== Polar metabolites in liver of female NSG mice (negative-ion HILIC) ==

Livers were taken from untreated adult female NOD scid gamma (NSG) mice that served as controls in a pharmacokinetic study of Fasnall, which was first described as a fatty acid synthase inhibitor but inhibits mitochondrial Complex I. Extracts were analysed by targeted LC-MS in negative ion mode.

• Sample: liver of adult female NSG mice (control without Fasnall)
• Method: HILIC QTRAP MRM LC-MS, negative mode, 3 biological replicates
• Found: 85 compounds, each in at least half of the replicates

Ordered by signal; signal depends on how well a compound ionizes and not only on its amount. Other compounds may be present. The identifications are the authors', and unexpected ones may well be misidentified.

compound,found in
Lactic acid,3/3
Glucose,3/3
Taurine,3/3
Malic acid,3/3
Glycerol 3-phosphate,3/3
Xanthine,3/3
Succinic acid,3/3
Uridine,3/3
AMP,3/3
Glutamic acid,3/3
Citric acid or Isocitric acid,3/3
Xanthosine,3/3
GSSG,3/3
Palmitic acid,3/3
Uric acid,3/3
UDP-N-acetylglucosamine,3/3
3-Phosphoglyceric acid,3/3
Acetic acid,3/3
Citric acid,3/3
Phenylalanine,3/3
Glucose 6-phosphate,3/3
GMP,3/3
Phosphoenolpyruvic acid,3/3
Aspartic acid,3/3
Phosphoethanolamine,3/3
dGDP,3/3
NAD+,3/3
Fumaric acid,3/3
Glucose 1-phosphate,3/3
IMP,3/3
Mannitol,3/3
Glycerol 1-phosphate,3/3
Dihydroxyacetone phosphate,3/3
Sorbitol,3/3
UDP-glucose,3/3
Palmitoleic acid,3/3
3-Hydroxybutyric acid,3/3
FAD,3/3
Citrulline,3/3
Coenzyme A,3/3
Asparagine,3/3
Methylmalonic acid,3/3
Stearic acid,3/3
Valeric acid,3/3
2-Hydroxybutyric acid,3/3
NADP+,3/3
Orotic acid,3/3
Myristic acid,3/3
Propionic acid,3/3
3-Hydroxyisobutyric acid,3/3
N-Acetylleucine,3/3
Fructose,3/3
O-Acetylserine,3/3
Pyroglutamic acid,3/3
Butyric acid,3/3
Isocitric acid,3/3
Acetyl-CoA,3/3
Ascorbic acid,3/3
Indole-3-carboxylic acid,3/3
UDP,3/3
cis-Aconitic acid,3/3
N-Formylleucine,3/3
Propionyl-CoA,3/3
N-Acetylglycine,3/3
Formylmethionine,3/3
Pyruvic acid,3/3
NADH,3/3
Deoxyuridine,3/3
2-Hydroxyisocaproic acid,3/3
Itaconic acid,3/3
Cholic acid,3/3
"Fructose 1,6-bisphosphate",3/3
Mevalonate pyrophosphate,3/3
Hippuric acid,3/3
UTP,3/3
Gluconolactone,3/3
NADPH,3/3
CDP,3/3
FAICAR,3/3
Succinyl-CoA,3/3
Oleoyl-CoA,3/3
Lauroyl-CoA,3/3
Myristoyl-CoA,3/3
Palmitoyl-CoA,2/3
Palmitoleoyl-CoA,2/3

Glucose ranks second, in keeping with the liver's role in making and releasing glucose, alongside lactate and taurine. The purine breakdown product xanthine is also prominent, while sugar phosphates and uric acid are present at much lower levels.